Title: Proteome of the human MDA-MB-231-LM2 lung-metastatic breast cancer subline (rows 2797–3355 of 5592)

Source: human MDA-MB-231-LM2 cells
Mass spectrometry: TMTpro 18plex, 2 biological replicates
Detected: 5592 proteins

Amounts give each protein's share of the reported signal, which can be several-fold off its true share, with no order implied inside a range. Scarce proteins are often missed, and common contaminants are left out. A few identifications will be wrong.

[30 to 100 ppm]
gene_name	name
AAMP	Angio-associated migratory cell protein
AAR2	Protein AAR2 homolog
AARS2	Alanine--tRNA ligase, mitochondrial
ABCC4	ATP-binding cassette sub-family C member 4
ABL2	Tyrosine-protein kinase ABL2
ABLIM1	Actin-binding LIM protein 1
ACBD3	Golgi resident protein GCP60
ACOT8	Acyl-coenzyme A thioesterase 8
ACP1	Low molecular weight phosphotyrosine protein phosphatase
ACP2	Lysosomal acid phosphatase
ADD1	Alpha-adducin
ADI1	Acireductone dioxygenase
ADPRS	ADP-ribosylhydrolase ARH3
ADRM1	Proteasomal ubiquitin receptor ADRM1
AIDA	Axin interactor, dorsalization-associated protein
AIF1L	Allograft inflammatory factor 1-like
AK4	Adenylate kinase 4, mitochondrial
ALG8	Dolichyl pyrophosphate Glc1Man9GlcNAc2 alpha-1,3-glucosyltransferase
ALKBH6	Probable RNA/DNA demethylase ALKBH6
ALYREF	THO complex subunit 4
ANAPC2	Anaphase-promoting complex subunit 2
ANKRD52	Serine/threonine-protein phosphatase 6 regulatory ankyrin repeat subunit C
ANO10	Anoctamin-10
ANP32A	Acidic leucine-rich nuclear phosphoprotein 32 family member A
AP1G2	AP-1 complex subunit gamma-like 2
AP1S1	AP-1 complex subunit sigma-1A
APBB1IP	Amyloid beta A4 precursor protein-binding family B member 1-interacting protein
APOBEC3B	DNA dC->dU-editing enzyme APOBEC-3B
ARF3	ADP-ribosylation factor 3
ARHGEF12	Rho guanine nucleotide exchange factor 12
ARHGEF18	Rho guanine nucleotide exchange factor 18
ARHGEF40	Rho guanine nucleotide exchange factor 40
ARID4B	AT-rich interactive domain-containing protein 4B
ARIH1	E3 ubiquitin-protein ligase ARIH1
ARMH3	Armadillo-like helical domain-containing protein 3
ARPC1B	Actin-related protein 2/3 complex subunit 1B
ASAH1	Acid ceramidase
ASL	Argininosuccinate lyase
ASRGL1	Isoaspartyl peptidase/L-asparaginase
ATAD3A	ATPase family AAA domain-containing protein 3A
ATG3	Ubiquitin-like-conjugating enzyme ATG3
ATP2C1	Calcium-transporting ATPase type 2C member 1
ATP6V1D	V-type proton ATPase subunit D
ATP9A	Probable phospholipid-transporting ATPase IIA
AURKA	Aurora kinase A
AVL9	Late secretory pathway protein AVL9 homolog
BASP1	Brain acid soluble protein 1
BAZ2A	Bromodomain adjacent to zinc finger domain protein 2A
BBX	HMG box transcription factor BBX
BECN1	Beclin-1
BLM	RecQ-like DNA helicase BLM
BPHL	Serine hydrolase BPHL
BRD7	Bromodomain-containing protein 7
BRD8	Bromodomain-containing protein 8
BRD9	Bromodomain-containing protein 9
BRIP1	Fanconi anemia group J protein
BTF3L4	Transcription factor BTF3 homolog 4
C17orf75	Protein Njmu-R1
C9orf78	Splicing factor C9orf78
CA2	Carbonic anhydrase 2
CACTIN	Splicing factor Cactin
CAMK2D	Calcium/calmodulin-dependent protein kinase type II subunit delta
CAPN7	Calpain-7
CASKIN2	Caskin-2
CASP1	Caspase-1
CASP6	Caspase-6
CASP7	Caspase-7
CAVIN2	Caveolae-associated protein 2
CBL	E3 ubiquitin-protein ligase CBL
CBX4	E3 SUMO-protein ligase CBX4
CC2D1B	Coiled-coil and C2 domain-containing protein 1B
CCDC12	Coiled-coil domain-containing protein 12
CCDC124	Coiled-coil domain-containing protein 124
CCDC137	Coiled-coil domain-containing protein 137
CCDC43	Coiled-coil domain-containing protein 43
CCDC91	Coiled-coil domain-containing protein 91
CCNA2	Cyclin-A2
CCS	Copper chaperone for superoxide dismutase
CD47	Leukocyte surface antigen CD47
CDC25C	M-phase inducer phosphatase 3
CDC34	Ubiquitin-conjugating enzyme E2 R1
CDK13	Cyclin-dependent kinase 13
CDK5RAP1	Mitochondrial tRNA methylthiotransferase CDK5RAP1
CDK9	Cyclin-dependent kinase 9
CDKAL1	Threonylcarbamoyladenosine tRNA methylthiotransferase
CDV3	Protein CDV3 homolog
CENPC	Centromere protein C
CEP43	Centrosomal protein 43
CEPT1	Choline/ethanolaminephosphotransferase 1
CFAP20	Cilia- and flagella-associated protein 20
CHD2	Chromodomain-helicase-DNA-binding protein 2
CHMP2B	Charged multivesicular body protein 2b
CHMP4A	Charged multivesicular body protein 4a
CHMP7	Charged multivesicular body protein 7
CKAP2	Cytoskeleton-associated protein 2
CLNS1A	Methylosome subunit pICln
CLPB	Mitochondrial disaggregase
CLPTM1L	Lipid scramblase CLPTM1L
CLTA	Clathrin light chain A
CLTB	Clathrin light chain B
CMPK1	UMP-CMP kinase
CMTR2	Cap-specific mRNA (nucleoside-2'-O-)-methyltransferase 2
CNOT8	CCR4-NOT transcription complex subunit 8
COL6A1	Collagen alpha-1(VI) chain
COQ9	Ubiquinone biosynthesis protein COQ9, mitochondrial
COX6C	Cytochrome c oxidase subunit 6C
CPPED1	Serine/threonine-protein phosphatase CPPED1
CSNK1G3	Casein kinase I isoform gamma-3
CSTF2	Cleavage stimulation factor subunit 2
CTTNBP2NL	CTTNBP2 N-terminal-like protein
CYB5R4	Cytochrome b5 reductase 4
DAP	Death-associated protein 1
DCAF13	DDB1- and CUL4-associated factor 13
DCUN1D5	DCN1-like protein 5
DDX28	Probable ATP-dependent RNA helicase DDX28
DDX55	ATP-dependent RNA helicase DDX55
DECR2	Peroxisomal 2,4-dienoyl-CoA reductase [(3E)-enoyl-CoA-producing]
DHCR7	7-dehydrocholesterol reductase
DHODH	Dihydroorotate dehydrogenase (quinone), mitochondrial
DIP2A	Disco-interacting protein 2 homolog A
DLG5	Disks large homolog 5
DNAJA4	DnaJ homolog subfamily A member 4
DNAJB11	DnaJ homolog subfamily B member 11
DNAJC2	DnaJ homolog subfamily C member 2
DSG2	Desmoglein-2
DUS3L	tRNA-dihydrouridine(47) synthase [NAD(P)(+)]-like
DUSP23	Dual specificity protein phosphatase 23
DYNLRB1	Dynein light chain roadblock-type 1
EAF1	ELL-associated factor 1
ECSIT	Evolutionarily conserved signaling intermediate in Toll pathway, mitochondrial
EDC3	Enhancer of mRNA-decapping protein 3
EEFSEC	Selenocysteine-specific elongation factor
EFHD2	EF-hand domain-containing protein D2
EFR3A	Protein EFR3 homolog A
EGLN1	Egl nine homolog 1
EHBP1L1	EH domain-binding protein 1-like protein 1
EHMT1	Histone-lysine N-methyltransferase EHMT1
EIF1AD	Probable RNA-binding protein EIF1AD
EIF1AX	Eukaryotic translation initiation factor 1A, X-chromosomal
EIF3K	Eukaryotic translation initiation factor 3 subunit K
EIF4E2	Eukaryotic translation initiation factor 4E type 2
ELMO2	Engulfment and cell motility protein 2
ELMOD2	ELMO domain-containing protein 2
ELOA	Elongin-A
ELOC	Elongin-C
ELP3	Elongator complex protein 3
EMG1	Ribosomal RNA small subunit methyltransferase NEP1
ENGASE	Cytosolic endo-beta-N-acetylglucosaminidase
ENY2	Transcription and mRNA export factor ENY2
EP400	E1A-binding protein p400
EPHX4	Epoxide hydrolase 4
EPS8	Epidermal growth factor receptor kinase substrate 8
ERCC4	DNA repair endonuclease XPF
ERCC5	DNA excision repair protein ERCC-5
ERGIC1	Endoplasmic reticulum-Golgi intermediate compartment protein 1
ERI1	3'-5' exoribonuclease 1
ERLEC1	Endoplasmic reticulum lectin 1
ERMP1	Endoplasmic reticulum metallopeptidase 1
EXTL2	Exostosin-like 2
F3	Tissue factor
FAF2	FAS-associated factor 2
FAM98B	Protein FAM98B
FBXO30	F-box only protein 30
FHL2	Four and a half LIM domains protein 2
FKBP3	Peptidyl-prolyl cis-trans isomerase FKBP3
FNBP1	Formin-binding protein 1
FNBP1L	Formin-binding protein 1-like
FNBP4	Formin-binding protein 4
FNTA	Protein farnesyltransferase/geranylgeranyltransferase type-1 subunit alpha
FOXRED1	FAD-dependent oxidoreductase domain-containing protein 1
FPGS	Folylpolyglutamate synthase, mitochondrial
FTSJ1	tRNA (cytidine(32)/guanosine(34)-2'-O)-methyltransferase
GADD45GIP1	Large ribosomal subunit protein mL64
GALE	UDP-glucose 4-epimerase
GALK1	Galactokinase
GALK2	N-acetylgalactosamine kinase
GATB	Glutamyl-tRNA(Gln) amidotransferase subunit B, mitochondrial
GCC1	GRIP and coiled-coil domain-containing protein 1
GCFC2	Intron Large complex component GCFC2
GCLC	Glutamate--cysteine ligase catalytic subunit
GCLM	Glutamate--cysteine ligase regulatory subunit
GINS3	DNA replication complex GINS protein PSF3
GIT1	ARF GTPase-activating protein GIT1
GMDS	GDP-mannose 4,6 dehydratase
GNA15	Guanine nucleotide-binding protein subunit alpha-15
GOLGA5	Golgin subfamily A member 5
GOLIM4	Golgi integral membrane protein 4
GOLM1	Golgi membrane protein 1
GORASP2	Golgi reassembly-stacking protein 2
GPATCH4	G patch domain-containing protein 4
GPT2	Alanine aminotransferase 2
GRWD1	Glutamate-rich WD repeat-containing protein 1
GSK3B	Glycogen synthase kinase-3 beta
GSTCD	Glutathione S-transferase C-terminal domain-containing protein
GTF2H3	General transcription factor IIH subunit 3
GTF3C5	General transcription factor 3C polypeptide 5
GTPBP1	GTP-binding protein 1
GTSE1	G2 and S phase-expressed protein 1
GYG1	Glycogenin-1
H2AC25	Histone H2A type 3
HDHD5	Haloacid dehalogenase-like hydrolase domain-containing 5
HEATR5A	HEAT repeat-containing protein 5A
HEBP1	Heme-binding protein 1
HECTD3	E3 ubiquitin-protein ligase HECTD3
HECTD4	Probable E3 ubiquitin-protein ligase HECTD4
HGS	Hepatocyte growth factor-regulated tyrosine kinase substrate
HLA-A	HLA class I histocompatibility antigen, A alpha chain
HNRNPLL	Heterogeneous nuclear ribonucleoprotein L-like
HPS3	BLOC-2 complex member HPS3
HPS6	BLOC-2 complex member HPS6
HSBP1	Heat shock factor-binding protein 1
HSD17B8	(3R)-3-hydroxyacyl-CoA dehydrogenase
HSF1	Heat shock factor protein 1
HTATIP2	Protein HTATIP2
ICE2	Little elongation complex subunit 2
IFT27	Intraflagellar transport protein 27 homolog
IGBP1	Immunoglobulin-binding protein 1
IKBKG	NF-kappa-B essential modulator
ILKAP	Integrin-linked kinase-associated serine/threonine phosphatase 2C
INO80	Chromatin-remodeling ATPase INO80
INTS11	Integrator complex subunit 11
IRAK1	Interleukin-1 receptor-associated kinase 1
IST1	IST1 homolog
ITM2B	Integral membrane protein 2B
ITPR2	Inositol 1,4,5-trisphosphate-gated calcium channel ITPR2
JPT1	Jupiter microtubule associated homolog 1
KANSL3	KAT8 regulatory NSL complex subunit 3
KCTD10	BTB/POZ domain-containing adapter for CUL3-mediated RhoA degradation protein 3
KHDRBS1	KH domain-containing, RNA-binding, signal transduction-associated protein 1
KIAA1143	Uncharacterized protein KIAA1143
KIF15	Kinesin-like protein KIF15
KIF1C	Kinesin-like protein KIF1C
KLHDC4	Kelch domain-containing protein 4
KLHL22	Kelch-like protein 22
KNL1	Outer kinetochore KNL1 complex subunit KNL1
KNSTRN	Small kinetochore-associated protein
KPNA1	Importin subunit alpha-5
KRAS	GTPase KRas
KRI1	Protein KRI1 homolog
LAMA5	Laminin subunit alpha-5
LAMB2	Laminin subunit beta-2
LANCL1	Glutathione S-transferase LANCL1
LDLR	Low-density lipoprotein receptor
LIMS1	LIM and senescent cell antigen-like-containing domain protein 1
LLGL1	Lethal(2) giant larvae protein homolog 1
LMF2	Lipase maturation factor 2
LNPK	Endoplasmic reticulum junction formation protein lunapark
LPCAT4	Lysophospholipid acyltransferase LPCAT4
LRCH4	Leucine-rich repeat and calponin homology domain-containing protein 4
LRP1	Prolow-density lipoprotein receptor-related protein 1
LRRC41	Leucine-rich repeat-containing protein 41
LRRC8A	Volume-regulated anion channel subunit LRRC8A
LRRFIP2	Leucine-rich repeat flightless-interacting protein 2
LSM8	U6 snRNA-associated Sm-like protein LSm8
LUZP1	Leucine zipper protein 1
LYPLA2	Acyl-protein thioesterase 2
MACROH2A2	Core histone macro-H2A.2
MAIP1	m-AAA protease-interacting protein 1, mitochondrial
MAN1B1	Endoplasmic reticulum mannosyl-oligosaccharide 1,2-alpha-mannosidase
MAP1LC3B	Microtubule-associated protein 1 light chain 3 beta
MAP3K20	Mitogen-activated protein kinase kinase kinase 20
MAP3K4	Mitogen-activated protein kinase kinase kinase 4
MARCKS	Myristoylated alanine-rich C-kinase substrate
MARK2	Serine/threonine-protein kinase MARK2
MBD2	Methyl-CpG-binding domain protein 2
MCM3AP	Germinal-center associated nuclear protein
MECP2	Methyl-CpG-binding protein 2
MED16	Mediator of RNA polymerase II transcription subunit 16
MED27	Mediator of RNA polymerase II transcription subunit 27
MEN1	Menin
METTL14	N(6)-adenosine-methyltransferase non-catalytic subunit METTL14
MEX3D	RNA-binding protein MEX3D
MGAT2	Alpha-1,6-mannosyl-glycoprotein 2-beta-N-acetylglucosaminyltransferase
MGST1	Microsomal glutathione S-transferase 1
MICAL1	[F-actin]-monooxygenase MICAL1
MICALL1	MICAL-like protein 1
MICOS13	MICOS complex subunit MIC13
MIPEP	Mitochondrial intermediate peptidase
MLPH	Melanophilin
MMAB	Corrinoid adenosyltransferase MMAB
MMS22L	Protein MMS22-like
MOV10	Helicase MOV-10
MPC2	Mitochondrial pyruvate carrier 2
MPDU1	Mannose-P-dolichol utilization defect 1 protein
MPP7	MAGUK p55 subfamily member 7
MRPL17	Large ribosomal subunit protein bL17m
MRPL20	Large ribosomal subunit protein bL20m
MRPL22	Large ribosomal subunit protein uL22m
MRPL47	Large ribosomal subunit protein uL29m
MRPL48	Large ribosomal subunit protein mL48
MRPL49	Large ribosomal subunit protein mL49
MRPS15	Small ribosomal subunit protein uS15m
MRPS17	Small ribosomal subunit protein uS17m
MRPS18C	Small ribosomal subunit protein bS18m
MRPS33	Small ribosomal subunit protein mS33
MRPS34	Small ribosomal subunit protein mS34
MRPS35	Small ribosomal subunit protein mS35
MRPS6	Small ribosomal subunit protein bS6m
MRPS9	Small ribosomal subunit protein uS9m
MSL3	MSL complex subunit 3
MT-ND5	NADH-ubiquinone oxidoreductase chain 5
MTG2	Mitochondrial ribosome-associated GTPase 2
MTM1	Myotubularin
MTMR1	Phosphatidylinositol-3-phosphate phosphatase MTMR1
MYADM	Myeloid-associated differentiation marker
MYCBP	c-Myc-binding protein
MYO5A	Unconventional myosin-Va
NACC1	Nucleus accumbens-associated protein 1
NAGLU	Alpha-N-acetylglucosaminidase
NBEAL2	Neurobeachin-like protein 2
NCK1	SH2/SH3 adapter protein NCK1
NCOR1	Nuclear receptor corepressor 1
NDRG1	Protein NDRG1
NDUFA13	NADH dehydrogenase [ubiquinone] 1 alpha subcomplex subunit 13
NDUFA4	Cytochrome c oxidase subunit NDUFA4
NDUFAF2	NADH dehydrogenase [ubiquinone] 1 alpha subcomplex assembly factor 2
NDUFAF4	NADH dehydrogenase [ubiquinone] 1 alpha subcomplex assembly factor 4
NECAP2	Adaptin ear-binding coat-associated protein 2
NELFB	Negative elongation factor B
NEPRO	Nucleolus and neural progenitor protein
NEXN	Nexilin
NFATC2IP	NFATC2-interacting protein
NFRKB	Nuclear factor related to kappa-B-binding protein
NFXL1	NF-X1-type zinc finger protein NFXL1
NGLY1	Peptide-N(4)-(N-acetyl-beta-glucosaminyl)asparagine amidase
NHSL3	NHS-like protein 3
NLE1	Notchless protein homolog 1
NMRAL1	NmrA-like family domain-containing protein 1
NOL9	Polynucleotide 5'-hydroxyl-kinase NOL9
NPC1	NPC intracellular cholesterol transporter 1
NPRL3	GATOR1 complex protein NPRL3
NR3C1	Glucocorticoid receptor
NRDE2	Nuclear exosome regulator NRDE2
NT5DC1	5'-nucleotidase domain-containing protein 1
NT5DC2	5'-nucleotidase domain-containing protein 2
NTPCR	Cancer-related nucleoside-triphosphatase
NUBP1	Cytosolic Fe-S cluster assembly factor NUBP1
NUDT15	Nucleotide triphosphate diphosphatase NUDT15
NUP35	Nucleoporin NUP35
OSBPL3	Oxysterol-binding protein-related protein 3
OSGEPL1	tRNA N6-adenosine threonylcarbamoyltransferase, mitochondrial
OSTC	Oligosaccharyltransferase complex subunit OSTC
OTUD6B	Deubiquitinase OTUD6B
OTUD7B	OTU domain-containing protein 7B
OXSM	3-oxoacyl-[acyl-carrier-protein] synthase, mitochondrial
P3H2	Prolyl 3-hydroxylase 2
PADI2	Protein-arginine deiminase type-2
PAK4	Serine/threonine-protein kinase PAK 4
PALS2	Protein PALS2
PAPSS1	Bifunctional 3'-phosphoadenosine 5'-phosphosulfate synthase 1
PCCB	Propionyl-CoA carboxylase beta chain, mitochondrial
PCF11	Pre-mRNA cleavage complex 2 protein Pcf11
PCIF1	mRNA (2'-O-methyladenosine-N(6)-)-methyltransferase
PCLAF	PCNA-associated factor
PCYT2	Ethanolamine-phosphate cytidylyltransferase
PDCD6	Programmed cell death protein 6
PDIA5	Protein disulfide-isomerase A5
PDPR	Pyruvate dehydrogenase phosphatase regulatory subunit, mitochondrial
PEX6	Peroxisomal ATPase PEX6
PFKFB3	6-phosphofructo-2-kinase/fructose-2,6-bisphosphatase 3
PHF14	PHD finger protein 14
PHKA2	Phosphorylase b kinase regulatory subunit alpha, liver isoform
PHLDA2	Pleckstrin homology-like domain family A member 2
PHLDB2	Pleckstrin homology-like domain family B member 2
PICK1	PRKCA-binding protein
PIGS	GPI-anchor transamidase component PIGS
PIP4K2C	Phosphatidylinositol 5-phosphate 4-kinase type-2 gamma
PIR	Pirin
PKP2	Plakophilin-2
PKP3	Plakophilin-3
PLD3	5'-3' exonuclease PLD3
PLXNA1	Plexin-A1
POLB	DNA polymerase beta
POLD2	DNA polymerase delta subunit 2
POLD4	DNA polymerase delta subunit 4
POLE	DNA polymerase epsilon catalytic subunit A
POU2F1	POU domain, class 2, transcription factor 1
PPIC	Peptidyl-prolyl cis-trans isomerase C
PPM1A	Protein phosphatase 1A
PPP1CB	Serine/threonine-protein phosphatase PP1-beta catalytic subunit
PPP1R14B	Protein phosphatase 1 regulatory subunit 14B
PPP1R8	Nuclear inhibitor of protein phosphatase 1
PPP3CA	Protein phosphatase 3 catalytic subunit alpha
PPP6C	Serine/threonine-protein phosphatase 6 catalytic subunit
PPP6R1	Serine/threonine-protein phosphatase 6 regulatory subunit 1
PRKAA1	5'-AMP-activated protein kinase catalytic subunit alpha-1
PRKAB1	5'-AMP-activated protein kinase subunit beta-1
PRPF38A	Pre-mRNA-splicing factor 38A
PRRC2B	Protein PRRC2B
PSAP	Prosaposin
PSMB7	Proteasome subunit beta type-7
PSMG1	Proteasome assembly chaperone 1
PTCD1	Pentatricopeptide repeat-containing protein 1, mitochondrial
PTDSS1	Phosphatidylserine synthase 1
PTDSS2	Phosphatidylserine synthase 2
PTPN12	Tyrosine-protein phosphatase non-receptor type 12
PUS3	tRNA pseudouridine(38/39) synthase
QSER1	Glutamine and serine-rich protein 1
RAB11FIP1	Rab11 family-interacting protein 1
RAB13	Ras-related protein Rab-13
RAB1A	Ras-related protein Rab-1A
RAB30	Ras-related protein Rab-30
RAB31	Ras-related protein Rab-31
RAB4A	Ras-related protein Rab-4A
RABL6	Rab-like protein 6
RAD18	E3 ubiquitin-protein ligase RAD18
RAD51C	DNA repair protein RAD51 homolog 3
RAF1	RAF proto-oncogene serine/threonine-protein kinase
RANBP9	Ran-binding protein 9
RBBP6	E3 ubiquitin-protein ligase RBBP6
RBIS	Ribosomal biogenesis factor
RBM22	Pre-mRNA-splicing factor RBM22
RBM5	RNA-binding protein 5
REPIN1	DNA-binding protein REPIN1
REPS1	RalBP1-associated Eps domain-containing protein 1
RHOT1	Mitochondrial Rho GTPase 1
RIN1	Ras and Rab interactor 1
RIOK2	Serine/threonine-protein kinase RIO2
RIOK3	Serine/threonine-protein kinase RIO3
RIPOR1	Rho family-interacting cell polarization regulator 1
RMC1	Regulator of MON1-CCZ1 complex
RNASEH2A	Ribonuclease H2 subunit A
RPA2	Replication protein A 32 kDa subunit
RPS6KA3	Ribosomal protein S6 kinase alpha-3
RRP1	Ribosomal RNA processing protein 1 homolog A
RRP7A	Ribosomal RNA-processing protein 7 homolog A
RSRC1	Serine/Arginine-related protein 53
SAFB2	Scaffold attachment factor B2
SAP30BP	SAP30-binding protein
SCARB2	Lysosome membrane protein 2
SDCBP	Syntenin-1
SEC14L2	SEC14-like protein 2
SEL1L	Protein sel-1 homolog 1
SEPTIN11	Septin-11
SETX	Probable helicase senataxin
SFXN2	Sideroflexin-2
SFXN3	Sideroflexin-3
SIL1	Nucleotide exchange factor SIL1
SIN3B	Paired amphipathic helix protein Sin3b
SIPA1	Signal-induced proliferation-associated protein 1
SIPA1L1	Signal-induced proliferation-associated 1-like protein 1
SIPA1L3	Signal-induced proliferation-associated 1-like protein 3
SIRT2	NAD-dependent protein deacetylase sirtuin-2
SLC12A2	Solute carrier family 12 member 2
SLC20A1	Sodium-dependent phosphate transporter 1
SLC35A4	SLC35A4 upstream open reading frame protein
SLC35B2	Adenosine 3'-phospho 5'-phosphosulfate transporter 1
SLC44A2	Choline transporter-like protein 2
SMARCA2	SWI/SNF-related matrix-associated actin-dependent regulator of chromatin subfamily A member 2
SMARCD1	SWI/SNF-related matrix-associated actin-dependent regulator of chromatin subfamily D member 1
SMARCD2	SWI/SNF-related matrix-associated actin-dependent regulator of chromatin subfamily D member 2
SMG8	Nonsense-mediated mRNA decay factor SMG8
SMYD3	Histone-lysine N-methyltransferase SMYD3
SNTB2	Beta-2-syntrophin
SNX15	Sorting nexin-15
SOS1	Son of sevenless homolog 1
SPOUT1	28S rRNA (uridine-N(3))-methyltransferase
SQSTM1	Sequestosome-1
SRA1	Steroid receptor RNA activator 1
SRBD1	S1 RNA-binding domain-containing protein 1
SRGAP1	SLIT-ROBO Rho GTPase-activating protein 1
SRSF5	Serine/arginine-rich splicing factor 5
STAMBP	STAM-binding protein
STK11IP	Serine/threonine-protein kinase 11-interacting protein
STK39	STE20/SPS1-related proline-alanine-rich protein kinase
STX16	Syntaxin-16
STXBP2	Syntaxin-binding protein 2
SUN2	SUN domain-containing protein 2
SURF6	Surfeit locus protein 6
SUZ12	Polycomb protein SUZ12
SYNE3	Nesprin-3
TAF7	Transcription initiation factor TFIID subunit 7
TAP1	Antigen peptide transporter 1
TAPBP	Tapasin
TARS2	Threonine--tRNA ligase, mitochondrial
TAX1BP1	Tax1-binding protein 1
TBC1D10B	TBC1 domain family member 10B
TBC1D4	TBC1 domain family member 4
TBCB	Tubulin-folding cofactor B
TBK1	Serine/threonine-protein kinase TBK1
TBPL1	TATA box-binding protein-like 1
TEFM	Transcription elongation factor, mitochondrial
TFG	Protein TFG
THAP12	52 kDa repressor of the inhibitor of the protein kinase
TIMMDC1	Complex I assembly factor TIMMDC1, mitochondrial
TLN2	Talin-2
TMCO1	Calcium load-activated calcium channel
TMED10	Transmembrane emp24 domain-containing protein 10
TMEM165	Putative divalent cation/proton antiporter TMEM165
TMEM97	Sigma intracellular receptor 2
TMX2	Thioredoxin-related transmembrane protein 2
TNRC6B	Trinucleotide repeat-containing gene 6B protein
TOM1L2	TOM1-like protein 2
TOMM7	Mitochondrial import receptor subunit TOM7 homolog
TPCN1	Two pore channel protein 1
TPM3	Tropomyosin alpha-3 chain
TRAM1	Translocating chain-associated membrane protein 1
TRAPPC13	Trafficking protein particle complex subunit 13
TRAPPC3	Trafficking protein particle complex subunit 3
TRAPPC5	Trafficking protein particle complex subunit 5
TRIM16	Tripartite motif-containing protein 16
TRIM32	E3 ubiquitin-protein ligase TRIM32
TRIM56	E3 ubiquitin-protein ligase TRIM56
TRIP4	Activating signal cointegrator 1
TRMT1	tRNA (guanine(26)-N(2))-dimethyltransferase
TRMT13	tRNA:m(4)X modification enzyme TRM13 homolog
TRUB1	Pseudouridylate synthase TRUB1
TSFM	Elongation factor Ts, mitochondrial
TTC27	Tetratricopeptide repeat protein 27
TTC4	Tetratricopeptide repeat protein 4
TTI2	TELO2-interacting protein 2
TUBB2A	Tubulin beta-2A chain
UBA52	Ubiquitin-ribosomal protein eL40 fusion protein
UBAP2	Ubiquitin-associated protein 2
UBE2H	Ubiquitin-conjugating enzyme E2 H
UBE2Z	Ubiquitin-conjugating enzyme E2 Z
UCK2	Uridine-cytidine kinase 2
UFC1	Ubiquitin-fold modifier-conjugating enzyme 1
UNC119B	Protein unc-119 homolog B
UPP1	Uridine phosphorylase 1
UQCC1	Ubiquinol-cytochrome c reductase complex assembly factor 1
URGCP	Up-regulator of cell proliferation
USP4	Ubiquitin carboxyl-terminal hydrolase 4
UTP11	Probable U3 small nucleolar RNA-associated protein 11
UTP23	rRNA-processing protein UTP23 homolog
VAMP7	Vesicle-associated membrane protein 7
VANGL1	Vang-like protein 1
VMA21	Vacuolar ATPase assembly integral membrane protein VMA21
VPS18	Vacuolar protein sorting-associated protein 18 homolog
VPS28	Vacuolar protein sorting-associated protein 28 homolog
VPS35L	VPS35 endosomal protein-sorting factor-like
VPS39	Vam6/Vps39-like protein
VPS52	Vacuolar protein sorting-associated protein 52 homolog
VTI1B	Vesicle transport through interaction with t-SNAREs homolog 1B
WAC	WW domain-containing adapter protein with coiled-coil
WASF2	Actin-binding protein WASF2
WBP11	WW domain-binding protein 11
WDR18	WD repeat-containing protein 18
WDR24	GATOR2 complex protein WDR24
WDR55	WD repeat-containing protein 55
WDR62	WD repeat-containing protein 62
WIPI2	WD repeat domain phosphoinositide-interacting protein 2
WIZ	Protein Wiz
XPNPEP3	Xaa-Pro aminopeptidase 3
YIPF3	Protein YIPF3
YRDC	Threonylcarbamoyl-AMP synthase
YTHDC1	YTH domain-containing protein 1
YTHDF1	YTH domain-containing family protein 1
YTHDF2	YTH domain-containing family protein 2
YY1	Transcriptional repressor protein YY1
ZBTB33	Transcriptional regulator Kaiso
ZC3H7A	Zinc finger CCCH domain-containing protein 7A
ZC3HAV1	Zinc finger CCCH-type antiviral protein 1
ZC3HC1	Zinc finger C3HC-type protein 1
ZMYM3	Zinc finger MYM-type protein 3
ZNF207	BUB3-interacting and GLEBS motif-containing protein ZNF207
ZNF598	E3 ubiquitin-protein ligase ZNF598
ZNF800	Zinc finger protein 800
ZWINT	Outer kinetochore KNL1 complex subunit ZWINT